# Homo sapiens SUPT20H Transcription factor SPT20 homolog

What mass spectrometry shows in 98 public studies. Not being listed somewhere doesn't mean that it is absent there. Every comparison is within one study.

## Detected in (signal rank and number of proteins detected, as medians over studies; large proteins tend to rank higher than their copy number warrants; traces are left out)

colon cancer cells [#2200 of 6100 (1 study)]
colon organoids [#2400 of 6800 (1 study)]
K029A cells [#2400 of 6300 (1 study)]
T-ALL cells [#3800 of 7500 (1 study)]
THP-1 cells [#3400 of 5900 (1 study)]
iPSC-derived microglia [#3600 of 6500 (1 study)]
D283 Med cells [#4500 of 9600 (1 study)]
T-REx-293 cells [#3300 of 5200 (1 study)]
HEK293T cells [#4100 of 7600 (9 studies, middle half 3900 to 5900)]
A549 cells (Homo sapiens with Influenza A virus) [#4500 of 8600 (1 study)]
HCT116 cells [#4800 of 9000 (3 studies, 4700 to 6600)]
JJN-3 cells [#4700 of 8400 (1 study)]
AML cells [#4000 of 6000 (1 study)]
A375 cells [#4600 of 8000 (3 studies, 3800 to 5300)]
A549 cells [#4600 of 7700 (2 studies, 4300 to 4800)]
HaCaT cells [#4300 of 6600 (1 study)]
Jurkat cells [#4600 of 7600 (2 studies, 4500 to 4700)]
RC-K8 cells [#4700 of 7800 (1 study)]
HMy2.C1R cells [#4700 of 7700 (1 study)]
NCI-H929 cells [#5000 of 8500 (1 study)]
K562 cells [#4700 of 7700 (3 studies, 2600 to 5000)]
prostate cancer cells [#5300 of 9600 (1 study)]
iPSC-derived cardiomyocytes [#5700 of 11000 (1 study)]
Flp-In 293 cells [#4800 of 7700 (1 study)]
fibroblasts (Homo sapiens with Murine respirovirus) [#4700 of 7300 (1 study)]
MD55A3 cells [#4900 of 7700 (1 study)]
HEK293 cells [#5300 of 8900 (5 studies, 4600 to 6600)]
LS180 cells [#5900 of 11000 (1 study)]
MCF-7 cells [#5000 of 7600 (3 studies, 3900 to 5200)]
KM12 cells [#4700 of 6700 (1 study)]
DAOY cells [#4800 of 7000 (1 study)]
PANC-1 cells [#5300 of 8400 (1 study)]
fibroblasts [#5000 of 7500 (2 studies, 4800 to 5300)]
induced pluripotent stem cells [#5400 of 8500 (2 studies, 4200 to 6600)]
SEM cells [#5300 of 8100 (1 study)]
THP-1 macrophages [#5000 of 7100 (1 study)]
MDA-MB-468 cells [#6100 of 11000 (1 study)]
MV4-11 cells [#5500 of 8400 (2 studies, 4400 to 6600)]
SH-SY5Y cells [#5800 of 9400 (4 studies, 4700 to 6200)]
HT-1080 cells [#5700 of 8900 (1 study)]
U2OS cells [#5600 of 8700 (1 study)]
iPSC-derived neural cells [#5500 of 8300 (1 study)]
SW480 cells [#5800 of 8800 (2 studies, 5300 to 6200)]
OCI-Ly1 cells [#5500 of 7900 (1 study)]
iPSC-derived macrophages [#6000 of 9100 (1 study)]
Flp-In T-REx 293 cells [#5700 of 8300 (1 study)]
HMC3 cells [#5700 of 8200 (1 study)]
SK-MEL-28 cells [#6600 of 11000 (1 study)]
colorectal tumor [#6400 of 10000 (1 study)]
HT-29 cells [#6300 of 9400 (2 studies)]
Huh7 cells [#6700 of 10000 (2 studies, 6500 to 6900)]
Merkel cell carcinoma xenograft tumor (Homo sapiens with Mus musculus) [#7500 of 11000 (1 study)]

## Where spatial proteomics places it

nucleus [NCI-H1568 cells, NCI-H1975 cells, NCI-H2009 cells, NCI-H727 cells, Flp-In 293 cells, HEK293 cells, iNeurons]
high-density nucleosol, including ribosome [HCC827 cells, MCF7 cells, NCI-H322 cells, U251 cells]

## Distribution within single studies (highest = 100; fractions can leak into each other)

fractions of neural stem cells: nucleus 100, whole 35, cytosol 23
fractions of HEK293T cells: microsomes 100, whole 90, REEP5-positive ER membrane vesicles 42

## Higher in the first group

human HEK293 cells grown on galactose medium; HA-tagged Orf9b expression vs mock, in TOM70 knockdown cells: quantified only in KD Orf9b (n=4)
human IMR90 lung fibroblasts; 8 uM Bortezomib (4 h) vs untreated, proliferative cells: 1.6x (n=4)
human IMR90 lung fibroblasts; 8 uM Bortezomib (4 h) vs untreated, senescent cells: 1.8x (n=4)
human Ff-I01 iPSCs differentiated into hepatocyte-like cells in 2D culture; day 7 of differentiation vs day 0 iPSCs: 2x (n=3)
human Ff-I01 iPSCs differentiated into hepatocyte-like cells in 2D culture; day 9 of differentiation vs day 0 iPSCs: 1.7x (n=3)
human Ff-I01 iPSCs differentiated into hepatocyte-like cells in 2D culture; day 11 of differentiation vs day 0 iPSCs: 1.7x (n=3)
human Ff-I01 iPSCs differentiated into hepatocyte-like cells in 2D culture; day 13 of differentiation vs day 0 iPSCs: 1.5x (n=3)
human K029A melanoma cells; chronic BRAF-inhibitor resistant vs parental, both DMSO-treated: 1.4x (n=3)

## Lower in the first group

cultured human cells; covalent PIN1 inhibitor CL41 vs DMSO: 1.3x (n=2)
human HEK293T cells; cysteine-free medium vs complete medium (24 h): 2.1x (n=4)
human iPSC-derived endothelial cells vs human induced pluripotent stem cells; iPSC-derived endothelial cells (day 21) vs undifferentiated iPSCs: 2.3x (n=3)
human ReNcell neural stem cells differentiated into neurons; day 8 vs day 0 of neuronal induction, 2D culture: 1.4x (n=2)
human ReNcell neural stem cells differentiated into neurons; day 18 vs day 0 of neuronal induction, 2D culture: 1.5x (n=2)
human SH-SY5Y neuroblastoma cells; differentiation for 10 days vs undifferentiated, wild type: 1.6x (n=3)
human SUM159 breast cancer cells; MZ1-resistant vs parental: 4.1x (n=4)
human SW1222 colorectal cancer cells; hypoxia vs normoxia, both at pH 6.4: 2.4x (n=3)
human SW1222 colorectal cancer cells; acidic pH 6.4 vs pH 7.4, both in hypoxia: 1.9x (n=3)

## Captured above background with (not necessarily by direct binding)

BioID streptavidin pull-downs of BirA*-GR from human Flp-In T-REx 293 cells vs streptavidin pull-downs of BirA* control from human Flp-In T-REx 293 cells; BirA*-GR pull-down vs BirA* alone, both with dexamethasone: 20x (n=2)
streptavidin pull-downs from human HCT116 cells; base-edited endogenous p53-BirA* fusion vs uncut T2A-BirA* cells (no guide RNA): 6.9x (n=3)
anti-IGF2BP3 or control IgG immunoprecipitates from human HCT116 cells; anti-IGF2BP3 pull-down vs control IgG, DMSO vehicle: quantified only in IGF2BP3 DMSO (n=3)
anti-IGF2BP3 or control IgG immunoprecipitates from human HCT116 cells; anti-IGF2BP3 pull-down vs control IgG, tunicamycin: quantified only in IGF2BP3 tunicamycin (n=3)
anti-IGF2BP3 or control IgG immunoprecipitates from human HCT116 cells; anti-IGF2BP3 pull-down with RNase wash vs control IgG, DMSO vehicle: quantified only in IGF2BP3 DMSO RNase (n=3)
APEX proximity-labelling streptavidin pull-downs from human HEK293 cells expressing mu-opioid receptor; EYA4-APEX vs cytosolic APEX: 7.8x (n=3)
streptavidin pull-downs from human HEK293T cells transiently expressing BirA* fusion proteins; BirA*-CoREST1 pull-down vs BirA*-NLS: 2.1x (n=3)
streptavidin pull-downs of biotinylated proteins from human HEK293T cells; N-terminal BirA-PAX3-FOXO1 proximity labelling vs BirA alone: quantified only in N-BirA PAX3-FOXO1 (n=4)
streptavidin pull-downs of biotinylated proteins from human HEK293T cells; C-terminal BirA-PAX3-FOXO1 proximity labelling vs BirA alone: quantified only in C-BirA PAX3-FOXO1 (n=4)
streptavidin pull-downs of biotinylated proteins from human HEK293T cells expressing miniTurbo fusions; NRF2 E79Q miniTurbo pull-down vs NLS-miniTurbo control: quantified only in NRF2 E79Q (n=3)
streptavidin pull-downs of biotinylated proteins from human HEK293T cells expressing miniTurbo fusions; ZNF746 miniTurbo pull-down (DMSO) vs NLS-miniTurbo control: quantified only in ZNF746 DMSO (n=3)
anti-FLAG pull-downs from human HEK293T cells expressing dCas9 and a CXCR4-targeting gRNA; MCP-HSF1-BEL1 pull-down vs unfused MCP pull-down: quantified only in HSF1-BEL1 (n=4)
anti-FLAG pull-downs from human HEK293T cells expressing dCas9 and a CXCR4-targeting gRNA; MCP-BEL1-VP16x2 pull-down vs unfused MCP pull-down: quantified only in BEL1-VP16x2 (n=4)
anti-FLAG pull-downs from human HEK293T cells expressing dCas9 and a CXCR4-targeting gRNA; MCP-VP16x2-BEL1 pull-down vs unfused MCP pull-down: quantified only in VP16x2-BEL1 (n=4)
streptavidin pull-downs of biotinylated proteins from human RKO cells expressing TurboID-TRIM52 vs streptavidin pull-downs of biotinylated proteins from human RKO cells expressing TurboID-EGFP; TurboID-TRIM52 pull-down vs TurboID-EGFP pull-down, both untreated: quantified only in TRIM52 untreated (n=3)
streptavidin pull-downs of biotinylated proteins from human RKO cells expressing TurboID-TRIM52 vs streptavidin pull-downs of biotinylated proteins from human RKO cells expressing TurboID-EGFP; TurboID-TRIM52 pull-down vs TurboID-EGFP pull-down, both with epoxomicin: 17x (n=3)
streptavidin pull-downs from human U2OS cell lines stably expressing TurboID constructs; TurboID-PML wild type vs TurboID alone: quantified only in PML WT (n=3)
streptavidin pull-downs from human U2OS cell lines stably expressing TurboID constructs; TurboID-PML 3MAS mutant vs TurboID alone: quantified only in PML 3MAS (n=3)

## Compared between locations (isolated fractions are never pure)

Homo sapiens CD4+ T cells; nucleus vs cytosol, resting cells: 7.6x higher (n=3)
Homo sapiens HEK293F cells; nuclear fraction vs cytoplasmic fraction: quantified only in nucleus input (n=4)
human neural stem cells; nucleus vs whole cell input: 2.8x higher (n=4)
human neural stem cells; nucleus vs cytosol: 4.1x higher (n=4)

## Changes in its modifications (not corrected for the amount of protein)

S296 phosphorylation (Q8NEM7): human DLD-1 cells; 10% serum (10 min) vs untreated: 4x lower (n=4)
S492 phosphorylation (Q8NEM7): human BL-2 Burkitt lymphoma cells; 30 min anti-IgM stimulation vs unstimulated, both with DMSO solvent: 1.6x higher (n=2)
S492 phosphorylation (Q8NEM7): human MIA PaCa-2 cells; 10% serum (10 min) vs untreated: 110x higher (n=4)
S492 phosphorylation (Q8NEM7): human ML-1 cells; 10% serum (10 min) vs untreated: 44x higher (n=4)
S492 phosphorylation (Q8NEM7): human PANC-1 pancreatic carcinoma cells; vvDD-IL2 vaccinia virus infection vs mock: 1.5x higher (n=4)
S509 phosphorylation (Q8NEM7): human DLD-1 cells; 10% serum (10 min) vs untreated: 3.2x higher (n=4)
S509 phosphorylation (Q8NEM7): human ML-1 cells; 10% serum (10 min) vs untreated: 6.9x higher (n=4)
S516 phosphorylation (Q8NEM7): human HaCaT cells; 10% serum (10 min) vs untreated: 18x higher (n=4)
S519 phosphorylation (Q8NEM7): human HaCaT cells; 10% serum (10 min) vs untreated: 2.5x lower (n=4)
S519 phosphorylation (Q8NEM7): human ML-1 cells; 10% serum (10 min) vs untreated: 3.1x higher (n=4)
S524 phosphorylation (Q8NEM7): human cardiac myocytes (HCM) in culture; 10% serum (10 min) vs untreated: 4.4x lower (n=4)
S524 phosphorylation (Q8NEM7): human skin-derived mast cells cultured from skin; SCF (8 min) vs untreated: 2.3x higher (n=3)
S524 phosphorylation (Q8NEM7): human skin-derived mast cells cultured from foreskin tissue; SCF (8 min) vs untreated: 2.3x higher (n=3)
S524 phosphorylation (Q8NEM7): human SU-DHL-4 cells; additional 10% serum (10 min) vs untreated: 2.4x lower (n=4)
T494 phosphorylation (Q8NEM7): human ML-1 cells; 10% serum (10 min) vs untreated: 6.9x lower (n=4)
T494 phosphorylation (Q8NEM7): human PANC-1 pancreatic carcinoma cells; vvDD-IL2 vaccinia virus infection vs mock: 1.3x higher (n=4)